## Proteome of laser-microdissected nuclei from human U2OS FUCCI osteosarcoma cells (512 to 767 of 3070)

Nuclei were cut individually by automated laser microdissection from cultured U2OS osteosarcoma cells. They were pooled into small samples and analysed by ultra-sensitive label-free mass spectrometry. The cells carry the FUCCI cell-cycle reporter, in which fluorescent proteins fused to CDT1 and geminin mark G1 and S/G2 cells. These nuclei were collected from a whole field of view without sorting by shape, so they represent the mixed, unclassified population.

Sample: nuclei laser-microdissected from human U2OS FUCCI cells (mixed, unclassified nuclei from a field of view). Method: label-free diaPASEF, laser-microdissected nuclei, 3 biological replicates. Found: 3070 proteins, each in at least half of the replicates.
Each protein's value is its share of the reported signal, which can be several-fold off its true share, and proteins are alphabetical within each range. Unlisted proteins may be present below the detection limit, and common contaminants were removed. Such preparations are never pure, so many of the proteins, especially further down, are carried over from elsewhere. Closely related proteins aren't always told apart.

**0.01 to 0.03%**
Putative protein-lysine deacylase ABHD14B (ABHD14B): known location: cytoplasm and nucleus; Low molecular weight phosphotyrosine protein phosphatase (ACP1): known location: cytoplasm; Beta-centractin (ACTR1B/ACTR1A): known location: cytoplasm and cytoskeleton; Activity-dependent neuroprotector homeobox protein (ADNP): known location: nucleus and chromosome; Acidic leucine-rich nuclear phosphoprotein 32 family member B (ANP32B): known location: nucleus and cytoplasm; Annexin A6 (ANXA6): known location: cytoplasm and melanosome; AP-2 complex subunit sigma (AP2S1): known location: cell membrane and membrane; Adipocyte plasma membrane-associated protein (APMAP): known location: membrane; Apolipoprotein E (APOE): known location: secreted and extracellular space; Coatomer subunit delta (ARCN1): known location: cytoplasm and Golgi; Arginine and glutamate-rich protein 1 (ARGLU1): known location: nucleus and chromosome.
Sodium/potassium-transporting ATPase subunit alpha-1 (ATP1A1): known location: cell membrane and basolateral cell membrane; ATP synthase F(1) complex subunit gamma, mitochondrial (ATP5F1C): known location: mitochondrion; ATP synthase F(0) complex subunit g, mitochondrial (ATP5MG): known location: mitochondrion; ATP synthase peripheral stalk subunit OSCP, mitochondrial (ATP5PO): known location: mitochondrion; BAG family molecular chaperone regulator 2 (BAG2); Pre-mRNA-splicing factor SPF27 (BCAS2): known location: nucleus and nucleolus; Ribosome biogenesis protein BMS1 homolog (BMS1): known location: nucleus and nucleolus; Basigin (BSG): known location: melanosome and cell membrane; Bystin (BYSL): known location: cytoplasm and nucleus; Calmodulin-1 (CALM1/CALM2/CALM3): known location: cytoplasm and cytoskeleton; Cullin-associated NEDD8-dissociated protein 1 (CAND1): known location: cytoplasm and nucleus.
Chromobox protein homolog 5 (CBX5): known location: nucleus and chromosome; T-complex protein 1 subunit beta (CCT2): known location: cytoplasm; Cyclin-dependent kinase 11B (CDK11B): known location: cytoplasm and nucleus; CCAAT/enhancer-binding protein zeta (CEBPZ): known location: nucleus; Centrosomal protein of 85 kDa (CEP85): known location: cytoplasm and cytoskeleton; Calcium homeostasis endoplasmic reticulum protein (CHERP): known location: cytoplasm and perinuclear region; Cysteine and histidine-rich domain-containing protein 1 (CHORDC1); Cytoskeleton-associated protein 4 (CKAP4): known location: endoplasmic reticulum and cell membrane; Creatine kinase B-type (CKB): known location: cytoplasm and cytosol; Collagen alpha-1(I) chain (COL1A1): known location: secreted and extracellular space; Coatomer subunit beta' (COPB2): known location: cytoplasm and cytosol.
Cytochrome c oxidase subunit 6C (COX6C): known location: mitochondrion; Cleavage and polyadenylation specificity factor subunit 1 (CPSF1): known location: nucleus and nucleoplasm; Cleavage and polyadenylation specificity factor subunit 2 (CPSF2): known location: nucleus; Cleavage and polyadenylation specificity factor subunit 3 (CPSF3): known location: nucleus; Crooked neck-like protein 1 (CRNKL1): known location: nucleus; Casein kinase II subunit beta (CSNK2B): known location: nucleus; Cleavage stimulation factor subunit 3 (CSTF3): known location: nucleus; C-terminal-binding protein 2 (CTBP2): known location: nucleus and synapse; Beta-catenin-like protein 1 (CTNNBL1): known location: nucleus and cytoplasm; Cullin-4B (CUL4B): known location: cytoplasm and nucleus; Probable ATP-dependent RNA helicase DDX10 (DDX10): known location: cytoplasm and nucleus.
ATP-dependent RNA helicase DDX24 (DDX24): known location: cytoplasm and nucleus; ATP-dependent RNA helicase DDX3X (DDX3X): known location: cell membrane and nucleus; Probable ATP-dependent RNA helicase DDX52 (DDX52): known location: nucleus and nucleolus; ATP-dependent RNA helicase DDX54 (DDX54): known location: nucleus and nucleolus; Probable ATP-dependent RNA helicase DDX56 (DDX56): known location: nucleus and nucleolus; 7-dehydrocholesterol reductase (DHCR7): known location: endoplasmic reticulum; Dihydrolipoyllysine-residue acetyltransferase component of pyruvate dehydrogenase complex, mitochondrial (DLAT): known location: mitochondrion; Dihydrolipoyllysine-residue succinyltransferase component of 2-oxoglutarate dehydrogenase complex, mitochondrial (DLST): known location: mitochondrion and nucleus; DnaJ homolog subfamily A member 1 (DNAJA1): known location: membrane and cytoplasm; Protein dpy-30 homolog (DPY30): known location: nucleus and Golgi; Dihydropyrimidinase-related protein 2 (DPYSL2): known location: cytoplasm and cytosol.
Cytoplasmic dynein 1 heavy chain 1 (DYNC1H1): known location: cytoplasm and cytoskeleton; Probable rRNA-processing protein EBP2 (EBNA1BP2): known location: nucleus and nucleolus; Eukaryotic translation initiation factor 3 subunit A (EIF3A): known location: cytoplasm; Eukaryotic translation initiation factor 4 gamma 1 (EIF4G1): known location: cytoplasm and nucleus; ER membrane protein complex subunit 1 (EMC1): known location: endoplasmic reticulum; Echinoderm microtubule-associated protein-like 6 (EML6): known location: cytoplasm and cytoskeleton; Bifunctional glutamate/proline--tRNA ligase (EPRS1): known location: cytoplasm and cytosol; S-formylglutathione hydrolase (ESD): known location: cytoplasm and cytoplasmic vesicle; Extended synaptotagmin-1 (ESYT1): known location: endoplasmic reticulum and cell membrane; Exosome complex component RRP4 (EXOSC2): known location: cytoplasm and nucleus; Exosome complex component MTR3 (EXOSC6): known location: cytoplasm and nucleus.
Protein FAM50A (FAM50A): known location: nucleus; Pre-mRNA 3'-end-processing factor FIP1 (FIP1L1): known location: nucleus; Peptidyl-prolyl cis-trans isomerase FKBP4 (FKBP4): known location: cytoplasm and cytosol; Forkhead box protein K1 (FOXK1): known location: nucleus and cytoplasm; Glucose-6-phosphate 1-dehydrogenase (G6PD): known location: cytoplasm and cytosol; Polypeptide N-acetylgalactosaminyltransferase 2 (GALNT2): known location: Golgi and secreted; H/ACA ribonucleoprotein complex subunit 1 (GAR1): known location: nucleus and nucleolus; DNA replication complex GINS protein PSF3 (GINS3): known location: nucleus and chromosome; Glutaminase kidney isoform, mitochondrial (GLS): known location: mitochondrion and cytoplasm; Guanine nucleotide-binding protein G(I)/G(S)/G(T) subunit beta-1 (GNB1/GNB2); Guanine nucleotide-binding protein G(I)/G(S)/G(O) subunit gamma-12 (GNG12): known location: cell membrane.
Guanine nucleotide-binding protein-like 3 (GNL3): known location: nucleus and nucleolus; Golgin subfamily A member 3 (GOLGA3): known location: cytoplasm and Golgi; GTP-binding protein 4 (GTPBP4): known location: nucleus and nucleolus; Trifunctional enzyme subunit alpha, mitochondrial (HADHA): known location: mitochondrion; Histone acetyltransferase type B catalytic subunit (HAT1): known location: nucleus and mitochondrion; Host cell factor 1 (HCFC1): known location: cytoplasm and nucleus; Hepatoma-derived growth factor-related protein 2 (HDGFL2): known location: nucleus and cytoplasm; Vigilin (HDLBP): known location: cytoplasm and nucleus; HEAT repeat-containing protein 1 (HEATR1): known location: nucleus and nucleolus; Protein HEXIM1 (HEXIM1): known location: nucleus and cytoplasm; Hexokinase-1 (HK1): known location: mitochondrion and cytoplasm.
Signal peptide peptidase (HM13): known location: endoplasmic reticulum and membrane; Heterogeneous nuclear ribonucleoprotein U-like protein 1 (HNRNPUL1): known location: nucleus; Heterogeneous nuclear ribonucleoprotein U-like protein 2 (HNRNPUL2): known location: nucleus; 17S U2 SnRNP complex component HTATSF1 (HTATSF1): known location: nucleus and chromosome; Isoleucine--tRNA ligase, cytoplasmic (IARS1): known location: cytoplasm and cytosol; Protein Red (IK): known location: nucleus and nucleoplasm; Integrin-linked kinase-associated serine/threonine phosphatase 2C (ILKAP): known location: cytoplasm; U3 small nucleolar ribonucleoprotein protein IMP3 (IMP3): known location: nucleus and nucleolus; Ras GTPase-activating-like protein IQGAP1 (IQGAP1): known location: cell membrane and nucleus; Integrin alpha-6 (ITGA6): known location: cell membrane; KH domain-containing, RNA-binding, signal transduction-associated protein 3 (KHDRBS3): known location: nucleus.
Kinesin-like protein KIF2C (KIF2C): known location: cytoplasm and cytoskeleton; KRR1 small subunit processome component homolog (KRR1): known location: nucleus and nucleolus; Kinectin (KTN1): known location: endoplasmic reticulum; Glutathione S-transferase LANCL1 (LANCL1): known location: cytoplasm and cell membrane; DNA ligase 1 (LIG1): known location: nucleus; Protein ERGIC-53 (LMAN1): known location: endoplasmic reticulum and Golgi; Vesicular integral-membrane protein VIP36 (LMAN2): known location: endoplasmic reticulum and Golgi; U6 snRNA-associated Sm-like protein LSm6 (LSM6): known location: cytoplasm and nucleus; Lanosterol synthase (LSS): known location: endoplasmic reticulum; Putative RNA-binding protein Luc7-like 1 (LUC7L); Luc7-like protein 3 (LUC7L3): known location: nucleus.
Mitotic spindle assembly checkpoint protein MAD1 (MAD1L1): known location: nucleus and chromosome; Mitotic spindle assembly checkpoint protein MAD2A (MAD2L1): known location: nucleus and chromosome; Protein MAK16 homolog (MAK16): known location: nucleus and nucleolus; Microtubule-associated protein RP/EB family member 1 (MAPRE1): known location: cytoplasm and cytoskeleton; DNA mismatch repair protein Mlh1 (MLH1): known location: nucleus and chromosome; Mannosyl-oligosaccharide glucosidase (MOGS): known location: endoplasmic reticulum; mRNA turnover protein 4 homolog (MRTO4): known location: nucleus and nucleolus; Myb-binding protein 1A (MYBBP1A): known location: cytoplasm and nucleus; Myosin regulatory light chain 12B (MYL12B/MYL12A); Condensin complex subunit 2 (NCAPH): known location: nucleus and cytoplasm; BOS complex subunit NCLN (NCLN): known location: endoplasmic reticulum.
Nuclear factor 1 B-type (NFIB/NFIC/NFIA): known location: nucleus; H/ACA ribonucleoprotein complex subunit 2 (NHP2): known location: nucleus and nucleolus; 60S ribosome subunit biogenesis protein NIP7 homolog (NIP7): known location: nucleus and nucleolus; Nicotinamide N-methyltransferase (NNMT): known location: cytoplasm; U3 small nucleolar RNA-associated protein NOL7 (NOL7): known location: nucleus and nucleolus; Polynucleotide 5'-hydroxyl-kinase NOL9 (NOL9): known location: nucleus and nucleolus; Ribosome biogenesis protein NOP53 (NOP53): known location: nucleus and nucleolus; Nuclear ubiquitous casein and cyclin-dependent kinase substrate 1 (NUCKS1): known location: nucleus and chromosome; Nuclear pore complex protein Nup107 (NUP107): known location: nucleus and nuclear pore complex; Nuclear pore complex protein Nup50 (NUP50): known location: nucleus and nuclear pore complex; Nuclear pore glycoprotein p62 (NUP62): known location: nucleus and nuclear pore complex.
Nuclear RNA export factor 1 (NXF1): known location: nucleus and nucleoplasm; Bifunctional 3'-phosphoadenosine 5'-phosphosulfate synthase 1 (PAPSS1); PDZ and LIM domain protein 7 (PDLIM7): known location: cytoplasm and cytoskeleton; Sister chromatid cohesion protein PDS5 homolog A (PDS5A): known location: nucleus; Membrane-associated progesterone receptor component 2 (PGRMC2): known location: membrane and nucleus; Peptidyl-prolyl cis-trans isomerase NIMA-interacting 1 (PIN1): known location: nucleus and cytoplasm; Pleiotropic regulator 1 (PLRG1): known location: nucleus; DNA-directed RNA polymerases I and III subunit RPAC1 (POLR1C): known location: nucleus and nucleolus; DNA-directed RNA polymerases I and III subunit RPAC2 (POLR1D): known location: nucleus and nucleolus; DNA-directed RNA polymerase I subunit RPA49 (POLR1E): known location: nucleus and nucleolus; DNA-directed RNA polymerase II subunit RPB1 (POLR2A): known location: nucleus and cytoplasm.
DNA-directed RNA polymerase II subunit RPB2 (POLR2B): known location: nucleus; Periphilin-1 (PPHLN1): known location: nucleus and cytoplasm; Peptidyl-prolyl cis-trans isomerase-like 1 (PPIL1): known location: nucleus; Serine/threonine-protein phosphatase 2A 65 kDa regulatory subunit A alpha isoform (PPP2R1A): known location: cytoplasm and nucleus; PRA1 family protein 2 (PRAF2): known location: endosome membrane; Peroxiredoxin-2 (PRDX2): known location: cytoplasm; Thioredoxin-dependent peroxide reductase, mitochondrial (PRDX3): known location: mitochondrion and cytoplasm; Peroxiredoxin-5, mitochondrial (PRDX5): known location: mitochondrion and cytoplasm; Peroxiredoxin-6 (PRDX6): known location: cytoplasm and lysosome; U4/U6 small nuclear ribonucleoprotein Prp3 (PRPF3): known location: nucleus; U4/U6 small nuclear ribonucleoprotein Prp31 (PRPF31): known location: nucleus and cajal body.
PC4 and SFRS1-interacting protein (PSIP1): known location: nucleus; Proteasome subunit alpha type-5 (PSMA5): known location: cytoplasm and nucleus; Proteasome subunit beta type-1 (PSMB1): known location: cytoplasm and nucleus; Proteasome subunit beta type-2 (PSMB2): known location: cytoplasm and nucleus; 26S proteasome regulatory subunit 6A (PSMC3): known location: cytoplasm and nucleus; 26S proteasome regulatory subunit 6B (PSMC4): known location: cytoplasm and nucleus; 26S proteasome regulatory subunit 10B (PSMC6): known location: cytoplasm and nucleus; 26S proteasome non-ATPase regulatory subunit 12 (PSMD12); 26S proteasome non-ATPase regulatory subunit 14 (PSMD14); 26S proteasome non-ATPase regulatory subunit 2 (PSMD2); PSME3-interacting protein (PSME3IP1): known location: nucleus.
Paraspeckle component 1 (PSPC1): known location: nucleus and nucleolus; Prostaglandin E synthase 3 (PTGES3): known location: cytoplasm; Periodic tryptophan protein 2 homolog (PWP2): known location: nucleus and nucleolus; Glutamine--tRNA ligase (QARS1): known location: cytoplasm and cytosol; Ras-related protein Rab-14 (RAB14): known location: recycling endosome and early endosome membrane; Ras-related protein Rab-18 (RAB18): known location: endoplasmic reticulum and Golgi; Ras-related protein Rab-7a (RAB7A): known location: cytoplasmic vesicle and phagosome membrane; E3 SUMO-protein ligase RanBP2 (RANBP2): known location: nucleus and nuclear pore complex; Arginine--tRNA ligase, cytoplasmic (RARS1): known location: cytoplasm and cytosol; RNA-binding protein 10 (RBM10): known location: nucleus; RNA-binding protein 12 (RBM12): known location: nucleus.
RNA 3'-terminal phosphate cyclase-like protein (RCL1): known location: nucleus and nucleolus; Replication factor C subunit 1 (RFC1): known location: nucleus; RNA-binding protein with serine-rich domain 1 (RNPS1): known location: nucleus and cytoplasm; Ribosome production factor 2 homolog (RPF2): known location: nucleus and nucleolus; Large ribosomal subunit protein eL20 (RPL18A): known location: cytoplasm; Large ribosomal subunit protein eL36 (RPL36): known location: cytoplasm and cytosol; Large ribosomal subunit protein uL18 (RPL5): known location: cytoplasm and nucleus; Small ribosomal subunit protein eS12 (RPS12): known location: cytoplasm and nucleus; Small ribosomal subunit protein uS10 (RPS20): known location: cytoplasm; Small ribosomal subunit protein uS12 (RPS23): known location: cytoplasm and cytosol; Ribosome-binding protein 1 (RRBP1): known location: endoplasmic reticulum.
Ribosomal RNA processing protein 1 homolog B (RRP1B): known location: nucleus and nucleolus; Scaffold attachment factor B1 (SAFB): known location: nucleus; U4/U6.U5 tri-snRNP-associated protein 1 (SART1): known location: nucleus; Spliceosome associated factor 3, U4/U6 recycling protein (SART3): known location: nucleus and nucleoplasm; Protein transport protein Sec61 subunit alpha isoform 1 (SEC61A1): known location: endoplasmic reticulum; SERPINE1 mRNA-binding protein 1 (SERBP1): known location: cytoplasm and nucleus; Splicing factor 3B subunit 4 (SF3B4): known location: nucleus; Paired amphipathic helix protein Sin3a (SIN3A): known location: nucleus and nucleolus; S-phase kinase-associated protein 1 (SKP1); Solute carrier family 2, facilitated glucose transporter member 1 (SLC2A1): known location: cell membrane and melanosome; Large neutral amino acids transporter small subunit 1 (SLC7A5): known location: apical cell membrane and cell membrane.
SAFB-like transcription modulator (SLTM): known location: nucleus; SWI/SNF-related matrix-associated actin-dependent regulator of chromatin subfamily B member 1 (SMARCB1): known location: nucleus; SWI/SNF-related matrix-associated actin-dependent regulator of chromatin subfamily D member 2 (SMARCD2): known location: nucleus; SWI/SNF-related matrix-associated actin-dependent regulator of chromatin subfamily E member 1 (SMARCE1): known location: nucleus; Structural maintenance of chromosomes protein 3 (SMC3): known location: nucleus and chromosome; Structural maintenance of chromosomes protein 4 (SMC4): known location: nucleus and cytoplasm; Structural maintenance of chromosomes flexible hinge domain-containing protein 1 (SMCHD1): known location: chromosome; Signal peptidase complex subunit 3 (SPCS3): known location: endoplasmic reticulum; Spectrin beta chain, non-erythrocytic 1 (SPTBN1): known location: cytoplasm and cytoskeleton; Sorcin (SRI): known location: cytoplasm and sarcoplasmic reticulum membrane; Signal recognition particle 9 kDa protein (SRP9): known location: cytoplasm.
Serine/arginine repetitive matrix protein 1 (SRRM1): known location: nucleus; Serine/arginine-rich splicing factor 2 (SRSF2): known location: nucleus and nucleoplasm; Serine/arginine-rich splicing factor 4 (SRSF4): known location: nucleus; Single-stranded DNA-binding protein, mitochondrial (SSBP1): known location: mitochondrion; Translocon-associated protein subunit delta (SSR4): known location: endoplasmic reticulum; Signal transducer and activator of transcription 1-alpha/beta (STAT1): known location: cytoplasm and nucleus; Surfeit locus protein 6 (SURF6): known location: nucleus and nucleoplasm; Transgelin-2 (TAGLN2); Cytotoxic granule associated RNA binding protein TIA1 (TIA1): known location: nucleus and cytoplasm; Transmembrane protein 33 (TMEM33): known location: endoplasmic reticulum and melanosome; Transmembrane protein 43 (TMEM43): known location: endoplasmic reticulum and nucleus.
Sigma intracellular receptor 2 (TMEM97): known location: rough endoplasmic reticulum membrane and nucleus; Transportin-1 (TNPO1): known location: cytoplasm and nucleus; Transportin-2 (TNPO2/TNPO1): known location: cytoplasm and nucleus; DNA topoisomerase 2-beta (TOP2B): known location: nucleus and nucleolus; Triosephosphate isomerase (TPI1): known location: cytoplasm; Transformer-2 protein homolog alpha (TRA2A): known location: nucleus; Multifunctional methyltransferase subunit TRM112-like protein (TRMT112): known location: nucleus and nucleoplasm; Tubulin alpha-3C chain (TUBA3C/TUBA3D): known location: cytoplasm and cytoskeleton; Tubulin beta-2A chain (TUBB2A/TUBB2B): known location: cytoplasm and cytoskeleton; Tubulin beta-6 chain (TUBB6): known location: cytoplasm and cytoskeleton; Thioredoxin domain-containing protein 17 (TXNDC17): known location: cytoplasm.
UDP-glucose 6-dehydrogenase (UGDH); UTP--glucose-1-phosphate uridylyltransferase (UGP2): known location: cytoplasm; Cytochrome b-c1 complex subunit 1, mitochondrial (UQCRC1): known location: mitochondrion; Cytochrome b-c1 complex subunit Rieske, mitochondrial (UQCRFS1): known location: mitochondrion; Ubiquitin carboxyl-terminal hydrolase 36 (USP36): known location: nucleus and nucleolus; U3 small nucleolar RNA-associated protein 14 homolog A (UTP14A): known location: nucleus and nucleolus; Vinculin (VCL): known location: cell membrane and cell junction; Serine/threonine-protein kinase VRK1 (VRK1): known location: nucleus and cytoplasm; WD repeat and HMG-box DNA-binding protein 1 (WDHD1): known location: nucleus and nucleoplasm; WD repeat-containing protein 1 (WDR1): known location: cytoplasm and cytoskeleton; Ribosome biogenesis protein WDR12 (WDR12): known location: nucleus and nucleolus.
WD repeat-containing protein 18 (WDR18): known location: nucleus and nucleolus; WD repeat-containing protein 82 (WDR82): known location: nucleus and chromosome; DNA repair protein complementing XP-C cells (XPC): known location: nucleus and chromosome; Exportin-1 (XPO1): known location: cytoplasm and nucleus; Exportin-5 (XPO5): known location: nucleus and cytoplasm; DNA repair protein XRCC1 (XRCC1): known location: nucleus and chromosome; YTH domain-containing protein 1 (YTHDC1): known location: nucleus; 14-3-3 protein epsilon (YWHAE): known location: nucleus and cytoplasm; Transcriptional repressor protein YY1 (YY1): known location: nucleus; Zinc finger CCCH domain-containing protein 11A (ZC3H11A): known location: nucleus; Zinc finger CCCH domain-containing protein 18 (ZC3H18): known location: nucleus.
Zinc finger CCHC domain-containing protein 8 (ZCCHC8): known location: nucleus and nucleoplasm; BUB3-interacting and GLEBS motif-containing protein ZNF207 (ZNF207): known location: nucleus and chromosome; Zinc finger Ran-binding domain-containing protein 2 (ZRANB2): known location: nucleus.